== Saccharomyces cerevisiae GID7 (GID complex subunit 7) ==

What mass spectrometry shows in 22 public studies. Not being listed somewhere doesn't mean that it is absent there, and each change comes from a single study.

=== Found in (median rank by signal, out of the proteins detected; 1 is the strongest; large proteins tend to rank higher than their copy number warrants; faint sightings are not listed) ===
- meiotic cells; #1400 of 2600 (1 study)
- cultured cells; #2100 of 3900 (11 studies, middle half 1900 to 2500)

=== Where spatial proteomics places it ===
- cytosol; yeast cells

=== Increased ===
- wild-type Saccharomyces cerevisiae cells grown in SCD medium; tunicamycin (4 h) vs untreated: 8.8x (n=4)
- wild-type Saccharomyces cerevisiae cells grown in SCD medium; rpn4 deletion vs wild type, both untreated: 4.2x (n=4)
- wild-type Saccharomyces cerevisiae cells grown in SCD medium; tunicamycin (4 h) vs untreated, in rpn4 deletion cells: 1.9x (n=4)
- Saccharomyces cerevisiae cells grown in synthetic complete glucose medium; ups1Δ vs wild type: 1.7x (n=4)
- Saccharomyces cerevisiae BY4741 cells; 2 h glycerol at 37°C vs glucose, wild type: 2.6x (n=4)
- whole-cell homogenate of Saccharomyces cerevisiae (strain SSY122) cells grown in SCD medium; 8 mM DTT (2 h) vs untreated: 4.9x (n=3)
- whole-cell homogenate of Saccharomyces cerevisiae (strain SSY122) cells grown in SCD medium; 2 ug/ml tunicamycin (3 h) vs untreated: 4.8x (n=3)
- Saccharomyces cerevisiae cells; ethanol vs glucose as carbon source, wild type: 3.5x (n=4)

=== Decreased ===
- Saccharomyces cerevisiae cells; 2 h recovery vs YPE growth, wild type: 1.6x (n=3)
- Saccharomyces cerevisiae W303-derived yeast cells; atg13 deletion vs wild type, both under nitrogen starvation: 1.6x (n=3)
- Saccharomyces cerevisiae W303-derived yeast cells; atg13 pho81 double deletion vs wild type, both under nitrogen starvation: 1.6x (n=3)

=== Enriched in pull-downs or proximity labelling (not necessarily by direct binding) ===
- anti-HA pull-downs from Saccharomyces cerevisiae cell lysates; HA-PUB1 WT pull-down vs background control pull-down: 8.3x (n=5)
- anti-HA pull-downs from Saccharomyces cerevisiae cell lysates; HA-PUB1 mutant N pull-down vs background control pull-down: 5.7x (n=5)
- cobalt-affinity pull-downs from UV-irradiated Saccharomyces cerevisiae W303 cells; His-Hsc82 pull-down vs untagged strain pull-down: quantified only in His-Hsc82 WT (n=3)
- cobalt-affinity pull-downs from UV-irradiated Saccharomyces cerevisiae W303 cells; His-Hsp90-Bpa pull-down vs untagged strain pull-down: quantified only in Hsp90-Bpa (n=3)
- anti-HA pull-downs from Saccharomyces cerevisiae cells grown on ethanol; HA-Gid11 pull-down vs untagged control, cells grown on ethanol: quantified only in HA-Gid11 (n=4)
- anti-HA pull-downs from Saccharomyces cerevisiae cells grown on glucose; HA-Gid1 pull-down vs untagged control, cells grown on glucose: quantified only in Gid1 glucose (n=4)
- anti-HA pull-downs from Saccharomyces cerevisiae cells grown on glucose; HA-Gid7 pull-down vs untagged control, cells grown on glucose: quantified only in Gid7 glucose (n=4)
- anti-HA pull-downs from Saccharomyces cerevisiae cells grown on ethanol; HA-Gid1 pull-down vs untagged control, cells grown on ethanol: 250x (n=4)
- anti-HA pull-downs from Saccharomyces cerevisiae cells grown on ethanol; HA-Gid7 pull-down vs untagged control, cells grown on ethanol: 1300x (n=4)

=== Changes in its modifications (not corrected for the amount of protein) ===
- S423 phosphorylation (P25569): Saccharomyces cerevisiae cells grown in SD medium; 8 days of starvation vs exponential growth, both untreated: quantified only in day 8 untreated (n=3)